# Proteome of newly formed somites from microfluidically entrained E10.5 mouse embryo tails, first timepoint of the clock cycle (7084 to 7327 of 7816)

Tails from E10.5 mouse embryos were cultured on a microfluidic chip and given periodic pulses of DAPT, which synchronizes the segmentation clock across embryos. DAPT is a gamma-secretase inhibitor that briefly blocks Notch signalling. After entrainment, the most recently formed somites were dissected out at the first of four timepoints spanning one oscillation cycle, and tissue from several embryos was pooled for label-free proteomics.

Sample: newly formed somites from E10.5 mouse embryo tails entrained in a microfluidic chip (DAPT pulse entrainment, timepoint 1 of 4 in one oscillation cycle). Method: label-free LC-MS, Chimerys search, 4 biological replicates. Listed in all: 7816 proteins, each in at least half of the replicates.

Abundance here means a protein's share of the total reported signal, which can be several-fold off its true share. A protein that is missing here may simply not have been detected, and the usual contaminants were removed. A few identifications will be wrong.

Mtx3 (Metaxin 3): 0.87 ppm; Nudt17 (m7GpppN-mRNA hydrolase NUDT17): 0.86 ppm; Gdpgp1 (GDP-D-glucose phosphorylase 1): 0.86 ppm, seen in 3 of 4; Cep128 (Centrosomal protein of 128 kDa): 0.86 ppm, seen in 3 of 4; Smdt1 (Essential MCU regulator, mitochondrial): 0.86 ppm; Pten (Mitochondrial PTENalpha): 0.86 ppm; Rest (RE1-silencing transcription factor): 0.86 ppm, seen in 3 of 4; Prmt6 (Protein arginine N-methyltransferase 6): 0.85 ppm, seen in 3 of 4.
Elovl5 (Very long chain fatty acid elongase 5): 0.85 ppm, seen in 3 of 4; Fam222b (Protein FAM222B): 0.85 ppm; Plekhf1 (Pleckstrin homology domain-containing family F member 1): 0.85 ppm, seen in 3 of 4; Slc9a6 (Sodium/hydrogen exchanger 6): 0.85 ppm; Armcx1 (Armadillo repeat-containing X-linked protein 1): 0.85 ppm; Cenpb (Cenpb protein): 0.85 ppm, seen in 3 of 4; Fam111a (Serine protease FAM111A): 0.85 ppm, seen in 3 of 4; Gstt2 (Glutathione S-transferase theta-2): 0.85 ppm.
Map2k5 (Dual specificity mitogen-activated protein kinase kinase 5): 0.85 ppm, seen in 3 of 4; Atxn1l (Ataxin-1-like): 0.85 ppm; Znhit1 (Zinc finger HIT domain-containing protein 1): 0.84 ppm, seen in 3 of 4; Scmh1 (Polycomb protein SCMH1): 0.84 ppm; Znf277 (Zinc finger protein 277): 0.84 ppm; Rcor3 (REST corepressor 3): 0.84 ppm, seen in 3 of 4; Map7 (Ensconsin): 0.84 ppm, seen in 3 of 4; Sos2 (Son of sevenless homolog 2): 0.84 ppm, seen in 3 of 4.
C9orf72 (Guanine nucleotide exchange factor C9orf72 homolog): 0.84 ppm; Zfp68 (Zinc finger protein 68): 0.84 ppm, seen in 3 of 4; Tmem98 (Transmembrane protein 98): 0.84 ppm, seen in 3 of 4; Rdh10 (Retinol dehydrogenase 10): 0.84 ppm; Fam120c (Family with sequence similarity 120, member C): 0.84 ppm, seen in 3 of 4; Tysnd1 (Peroxisomal leader peptide-processing protease): 0.83 ppm, seen in 3 of 4; Usp54 (Ubiquitin carboxyl-terminal hydrolase 54): 0.83 ppm, seen in 3 of 4; Map4k3 (Mitogen-activated protein kinase kinase kinase kinase): 0.83 ppm, seen in 3 of 4.
E2f3 (Putative uncharacterized protein): 0.83 ppm, seen in 3 of 4; Eapp (Putative uncharacterized protein): 0.83 ppm, seen in 3 of 4; Ugcg (Ceramide glucosyltransferase): 0.82 ppm; Rgs10 (Regulator of G-protein signalling 10): 0.82 ppm; Amotl1 (Angiomotin-like protein 1): 0.82 ppm; Sgk3 (Putative uncharacterized protein): 0.82 ppm, seen in 3 of 4; Ngfr (Tumor necrosis factor receptor superfamily member 16): 0.82 ppm, seen in 3 of 4; Oplah (5-oxoprolinase): 0.82 ppm.
Hykk (Hydroxylysine kinase): 0.82 ppm; Mink1 (Misshapen-like kinase 1): 0.82 ppm, seen in 3 of 4; Them4 (Acyl-coenzyme A thioesterase THEM4): 0.81 ppm; H13 (Histocompatibility 13): 0.81 ppm, seen in 3 of 4; Fdx2 (Ferredoxin-2, mitochondrial): 0.81 ppm, seen in 3 of 4; Lfng (Beta-1,3-N-acetylglucosaminyltransferase): 0.81 ppm, seen in 3 of 4; Cfap410 (Cilia- and flagella-associated protein 410): 0.8 ppm, seen in 3 of 4; Sdhaf3 (Succinate dehydrogenase assembly factor 3, mitochondrial): 0.8 ppm, seen in 3 of 4.
Cisd3 (Cisd3 protein): 0.8 ppm; Hdac10 (Polyamine deacetylase HDAC10): 0.8 ppm; Fmod (Fibromodulin): 0.8 ppm; Zkscan8 (Zinc finger protein with KRAB and SCAN domains 8): 0.8 ppm; Wdsub1 (WD repeat, SAM and U-box domain-containing protein 1): 0.8 ppm, seen in 3 of 4; Slc20a1 (Sodium-dependent phosphate transporter 1): 0.8 ppm, seen in 3 of 4; Mms22l (Protein MMS22-like): 0.8 ppm; Snx33 (Sorting nexin-33): 0.8 ppm, seen in 3 of 4.
Myl10 (Myosin regulatory light chain 10): 0.79 ppm, seen in 3 of 4; Bcorl1 (BCL-6 corepressor-like protein 1): 0.79 ppm; Abtb2 (Putative uncharacterized protein): 0.79 ppm, seen in 3 of 4; Mkrn1 (RING-type E3 ubiquitin transferase): 0.79 ppm; Trappc10 (Trafficking protein particle complex subunit 10): 0.79 ppm; Nf2 (Merlin): 0.79 ppm, seen in 3 of 4; Rfx5 (DNA-binding protein Rfx5): 0.79 ppm; Hook2 (Protein Hook homolog 2): 0.78 ppm, seen in 3 of 4.
Taf1a (Putative uncharacterized protein): 0.78 ppm; Abhd17b (Alpha/beta hydrolase domain-containing protein 17B): 0.78 ppm, seen in 3 of 4; Asb4 (Ankyrin repeat and SOCS box protein 4): 0.78 ppm; Galnt10 (Polypeptide N-acetylgalactosaminyltransferase 10): 0.78 ppm; Acvr1b (Activin receptor type-1B): 0.78 ppm; mKIAA0024 (MKIAA0024 protein): 0.78 ppm, seen in 3 of 4; Rnaseh1 (Ribonuclease H1): 0.78 ppm; Mmrn1 (Multimerin-1): 0.78 ppm.
Armc5 (Armadillo repeat-containing protein 5): 0.78 ppm, seen in 3 of 4; Zfp747 (Zinc finger protein 747): 0.77 ppm; Gba2 (Non-lysosomal glucosylceramidase): 0.77 ppm, seen in 3 of 4; Sh2b2 (SH2B adapter protein 2): 0.77 ppm, seen in 3 of 4; Thnsl2 (Threonine synthase-like 2): 0.77 ppm; Mllt10 (Protein AF-10): 0.77 ppm, seen in 3 of 4; Tmem160 (Transmembrane protein 160): 0.77 ppm; Zscan12 (MKIAA0426 protein): 0.77 ppm, seen in 2 of 4.
Rspo3 (R-spondin-3): 0.76 ppm, seen in 3 of 4; Slc20a2 (Sodium-dependent phosphate transporter 2): 0.76 ppm; Mcm9 (DNA helicase MCM9): 0.76 ppm, seen in 3 of 4; Frem1 (FRAS1-related extracellular matrix protein 1): 0.76 ppm, seen in 3 of 4; Ndfip2 (NEDD4 family-interacting protein 2): 0.76 ppm, seen in 3 of 4; 6720473M11Rik (Beta-retroviral matrix protein domain-containing protein): 0.76 ppm, seen in 3 of 4; Rac2 (Ras-related C3 botulinum toxin substrate 2): 0.76 ppm, seen in 3 of 4; Tcf7 (Transcription factor 7): 0.76 ppm, seen in 2 of 4.
Hsbp1 (Heat shock factor-binding protein 1): 0.75 ppm; Abhd13 (Protein ABHD13): 0.75 ppm; Dmtf1 (Cyclin-D-binding Myb-like transcription factor 1): 0.75 ppm, seen in 2 of 4; Lrrc1 (MKIAA4018 protein): 0.75 ppm; Mettl25 (Methyltransferase-like protein 25): 0.75 ppm; Trpc4ap (MFLJ00177 protein): 0.75 ppm; Znf263 (Zinc finger protein 263): 0.75 ppm; Ybey (Endoribonuclease YbeY): 0.75 ppm, seen in 3 of 4.
Atp8a1 (Phospholipid-transporting ATPase): 0.74 ppm; Rpain (RPA interacting protein alpha): 0.74 ppm; Dync2i2 (Cytoplasmic dynein 2 intermediate chain 2): 0.74 ppm; Ndufaf8 (NADH dehydrogenase [ubiquinone] 1 alpha subcomplex assembly factor 8): 0.74 ppm; Trappc6a (Trafficking protein particle complex subunit 6A): 0.74 ppm; Pex39 (Peroxisomal biogenesis factor 39): 0.73 ppm, seen in 3 of 4; Cnrip1 (Putative uncharacterized protein): 0.73 ppm, seen in 3 of 4; Pot1b (Protection of telomeres 1B): 0.73 ppm.
Tapbpl (Tapasin-related protein): 0.73 ppm, seen in 3 of 4; Fbxl7 (F-box/LRR-repeat protein 7): 0.73 ppm; Arhgap24 (Rho GTPase activating protein 24, isoform CRA_b): 0.73 ppm, seen in 3 of 4; Echdc2 (Enoyl-CoA hydratase domain-containing protein 2, mitochondrial): 0.73 ppm; OTTMUSPWKG00059374 (Irgm1): 0.73 ppm, seen in 3 of 4; Acbd5 (Acbd5 protein): 0.73 ppm; Efna1 (Ephrin-A1): 0.73 ppm; Sox6 (Transcription factor SOX-6): 0.73 ppm, seen in 3 of 4.
Mtrr (Methionine synthase reductase): 0.73 ppm, seen in 3 of 4; Nfatc3 (Nuclear factor of activated T-cells c3 isoform IB-deltaXa): 0.73 ppm; Psmb10 (Proteasome subunit beta type-10): 0.73 ppm; Cep89 (Centrosomal protein of 89 kDa): 0.72 ppm; Nsg1 (Neuronal vesicle trafficking-associated protein 1): 0.72 ppm; Cntfr (CNTF receptor alpha subunit): 0.72 ppm, seen in 3 of 4; Cenatac (Centrosomal AT-AC splicing factor): 0.72 ppm; Hs3st3a1 (Sulfotransferase): 0.72 ppm.
Wdtc1 (WD and tetratricopeptide repeats protein 1): 0.72 ppm; Cntn2 (Putative uncharacterized protein): 0.71 ppm, seen in 3 of 4; Zdhhc3 (Palmitoyltransferase ZDHHC3): 0.71 ppm, seen in 3 of 4; Atg14 (Beclin 1-associated autophagy-related key regulator): 0.71 ppm, seen in 3 of 4; Crip1 (Cysteine-rich protein 1): 0.71 ppm; Zscan22 (Zinc finger and SCAN domain containing 22): 0.71 ppm, seen in 3 of 4; Ssx2ip (MKIAA0923 protein): 0.71 ppm, seen in 3 of 4; Ankrd54 (Ankyrin repeat domain-containing protein 54): 0.7 ppm, seen in 3 of 4.
Zfp970 (OTTMUSG00000016588 protein): 0.7 ppm, seen in 3 of 4; Entpd6 (Ectonucleoside triphosphate diphosphohydrolase 6): 0.7 ppm; Tinagl1 (Tubulointerstitial nephritis antigen-like): 0.7 ppm; Sema4d (Semaphorin-4D): 0.7 ppm; Ercc1 (DNA excision repair protein ERCC-1): 0.7 ppm; Ndel1 (Nuclear distribution protein nudE-like 1): 0.7 ppm, seen in 3 of 4; Sgtb (Small glutamine-rich tetratricopeptide repeat-containing protein beta): 0.7 ppm; Stat2 (Signal transducer and activator of transcription): 0.7 ppm.
Apba3 (Amyloid-beta A4 precursor protein-binding family A member 3): 0.7 ppm; Nudt16 (U8 snoRNA-decapping enzyme): 0.7 ppm; Zfpm1 (Zinc finger protein ZFPM1): 0.7 ppm; Npat (Protein NPAT): 0.7 ppm, seen in 3 of 4; Zbed4 (Zinc finger BED domain-containing protein 4): 0.7 ppm; Bclaf3 (BCLAF1 and THRAP3 family member 3): 0.7 ppm; Ing2 (Inhibitor of growth protein 2): 0.7 ppm, seen in 3 of 4; Pigq (Phosphatidylinositol N-acetylglucosaminyltransferase subunit Q): 0.69 ppm.
Wfs1 (Wolframin): 0.69 ppm; Stard3nl (MLN64 N-terminal domain homolog): 0.69 ppm, seen in 2 of 4; Mtg1 (Mitochondrial ribosome-associated GTPase 1): 0.69 ppm, seen in 3 of 4; Bahd1 (Bromo adjacent homology domain-containing 1 protein): 0.69 ppm; Slc38a3 (Sodium-coupled neutral amino acid transporter 3): 0.69 ppm, seen in 3 of 4; Trit1 (tRNA dimethylallyltransferase): 0.69 ppm; Itgb3bp (Centromere protein R): 0.69 ppm, seen in 2 of 4; Smpdl3b (Putative uncharacterized protein): 0.69 ppm, seen in 3 of 4.
Vamp2 (Vesicle-associated membrane protein 2): 0.69 ppm, seen in 3 of 4; Col13a1 (Collagen alpha-1(XIII) chain): 0.69 ppm, seen in 3 of 4; Slc30a1 (Proton-coupled zinc antiporter SLC30A1): 0.68 ppm, seen in 2 of 4; Itih5 (Inter-alpha-trypsin inhibitor heavy chain H5): 0.68 ppm, seen in 3 of 4; Bltp2 (Bridge-like lipid transfer protein family member 2): 0.68 ppm; Eef2k (Eukaryotic elongation factor 2 kinase): 0.68 ppm; Wnk3 (Serine/threonine-protein kinase WNK3): 0.68 ppm, seen in 3 of 4; Dap (Death-associated protein 1): 0.68 ppm.
Chsy1 (Chondroitin sulfate synthase 1): 0.68 ppm; Senp5 (Sentrin-specific protease 5): 0.67 ppm, seen in 3 of 4; Nectin4 (Nectin-4): 0.67 ppm; Letmd1 (LETM1 domain-containing protein 1): 0.67 ppm; Ano8 (Anoctamin): 0.67 ppm, seen in 3 of 4; Mroh1 (Maestro heat-like repeat-containing protein family member 1): 0.67 ppm; Pkp3 (Plakophilin-3): 0.67 ppm, seen in 3 of 4; Vma21 (Vacuolar ATPase assembly integral membrane protein Vma21): 0.67 ppm, seen in 2 of 4.
Zfta (Zinc finger translocation-associated protein): 0.67 ppm; Homez (Homeobox and leucine zipper protein Homez): 0.67 ppm, seen in 3 of 4; Cby1 (Protein chibby homolog 1): 0.67 ppm; Depdc5 (GATOR1 complex protein DEPDC5): 0.67 ppm, seen in 2 of 4; Rb1 (Retinoblastoma-associated protein): 0.67 ppm; Tce7 (T-complex expressed 7): 0.67 ppm, seen in 3 of 4; Hint3 (Adenosine 5'-monophosphoramidase HINT3): 0.66 ppm; Q9D9H8 (Mitochondrial protein C2orf69 homolog): 0.66 ppm, seen in 3 of 4.
Trim16 (Tripartite motif-containing protein 16): 0.66 ppm; Maml3 (Mastermind-2): 0.66 ppm, seen in 3 of 4; Taf1d (TATA box-binding protein-associated factor RNA polymerase I subunit D): 0.66 ppm, seen in 3 of 4; Macrod1 (ADP-ribose glycohydrolase MACROD1): 0.66 ppm, seen in 3 of 4; Bet1l (BET1-like protein): 0.66 ppm, seen in 2 of 4; Hlcs (Biotin--protein ligase): 0.65 ppm, seen in 3 of 4; Pwwp3b (PWWP domain-containing DNA repair factor 3B): 0.65 ppm, seen in 3 of 4; Rap2a (Ras-related protein Rap-2a): 0.65 ppm.
Ncf2 (Neutrophil cytosol factor 2): 0.65 ppm; Ttpal (Alpha-tocopherol transfer protein-like): 0.65 ppm; Tmem176b (Transmembrane protein 176B): 0.65 ppm, seen in 3 of 4; Trim36 (E3 ubiquitin-protein ligase Trim36): 0.65 ppm; Mtss2 (Protein MTSS 2): 0.65 ppm, seen in 3 of 4; Adck1 (AarF domain-containing protein kinase 1): 0.65 ppm; Tstd2 (Thiosulfate sulfurtransferase/rhodanese-like domain-containing protein 2): 0.65 ppm; Dennd5a (DENN domain-containing protein 5A): 0.65 ppm.
Atp1b2 (Sodium/potassium-transporting ATPase subunit beta): 0.64 ppm; Ebf3 (MKIAA4201 protein): 0.64 ppm, seen in 3 of 4; Def8 (Differentially expressed in FDCP 8, isoform CRA_c): 0.64 ppm; Rnf138 (E3 ubiquitin-protein ligase RNF138): 0.64 ppm; Zfp580 (Zinc finger protein 580): 0.64 ppm, seen in 3 of 4; Fgf17 (Fibroblast growth factor): 0.64 ppm; Ube2q2 (Ubiquitin-conjugating enzyme E2 Q2): 0.64 ppm, seen in 3 of 4; Slc25a23 (Mitochondrial adenyl nucleotide antiporter SLC25A23): 0.64 ppm.
Spin4 (Spindlin-4): 0.64 ppm; Pdss2 (All trans-polyprenyl-diphosphate synthase PDSS2): 0.64 ppm; Abcc4 (ATP-binding cassette, sub-family C (CFTR/MRP), member 4): 0.64 ppm; B130016D09Rik (Beta-retroviral matrix protein domain-containing protein): 0.64 ppm, seen in 3 of 4; Fam117a (Protein FAM117A): 0.64 ppm, seen in 3 of 4; Zfp955b (Zinc finger protein 955B): 0.64 ppm; Tex264 (Testis-expressed protein 264 homolog): 0.64 ppm; Emilin3 (EMILIN-3): 0.63 ppm, seen in 3 of 4.
Per1 (MKIAA0482 protein): 0.63 ppm; Platr25 (C2H2-type domain-containing protein): 0.63 ppm, seen in 3 of 4; Sdsl (Serine dehydratase-like): 0.63 ppm, seen in 2 of 4; Sox11 (Transcription factor SOX-11): 0.63 ppm, seen in 3 of 4; Slc25a19 (Solute carrier family 25 (Mitochondrial thiamine pyrophosphate carrier), member 19): 0.63 ppm, seen in 2 of 4; Wdr13 (Memory-related protein): 0.63 ppm; Arl10 (ADP-ribosylation factor-like protein 10): 0.63 ppm, seen in 3 of 4; Garre1 (DUF4745 domain-containing protein): 0.63 ppm.
Ofd1 (Oral-facial-digital syndrome 1 gene homolog (Human)): 0.63 ppm; Rrad (GTP-binding protein RAD): 0.63 ppm, seen in 3 of 4; Rbbp8 (DNA endonuclease RBBP8): 0.62 ppm, seen in 2 of 4; Ankrd27 (Ankyrin repeat domain-containing protein 27): 0.62 ppm; Cep112 (Centrosomal protein of 112 kDa): 0.62 ppm; Bora (Protein aurora borealis): 0.62 ppm; Mvp (Major vault protein): 0.62 ppm; Pdp1 ([Pyruvate dehydrogenase [acetyl-transferring]]-phosphatase 1, mitochondrial): 0.62 ppm.
Ppm1k (Protein phosphatase 1K (PP2C domain containing)): 0.61 ppm; Atxn7l2 (Atxn7l2 protein): 0.61 ppm, seen in 3 of 4; Antxr2 (Putative uncharacterized protein): 0.61 ppm, seen in 2 of 4; Fancd2 (Fanconi anemia group D2 protein homolog): 0.61 ppm; Camkk2 (Calcium/calmodulin-dependent protein kinase kinase 2): 0.61 ppm; Tyro3 (Tyrosine-protein kinase receptor TYRO3): 0.61 ppm, seen in 3 of 4; Sesn2 (Putative uncharacterized protein): 0.61 ppm; Polk (DNA polymerase kappa): 0.61 ppm, seen in 3 of 4.
Pcsk5 (Proprotein convertase subtilisin/kexin type 5): 0.61 ppm; Zfp316 (Zinc finger protein 316): 0.61 ppm, seen in 2 of 4; Tm2d3 (TM2 domain-containing protein 3): 0.61 ppm, seen in 3 of 4; Tceal3 (Transcription elongation factor A protein-like 3): 0.61 ppm, seen in 3 of 4; Xylt2 (Putative uncharacterized protein): 0.6 ppm; Znf276 (Zinc finger protein 276): 0.6 ppm, seen in 3 of 4; Ccdc77 (Coiled-coil domain-containing protein 77): 0.6 ppm, seen in 3 of 4; Tspan9 (Tetraspanin-9): 0.6 ppm.
Ptprm (Ptprm protein): 0.6 ppm; Zbtb9 (Zinc finger and BTB domain-containing protein 9): 0.6 ppm; Etv3 (ETS translocation variant 3): 0.6 ppm, seen in 3 of 4; Acp5 (Tartrate-resistant acid phosphatase type 5): 0.6 ppm, seen in 3 of 4.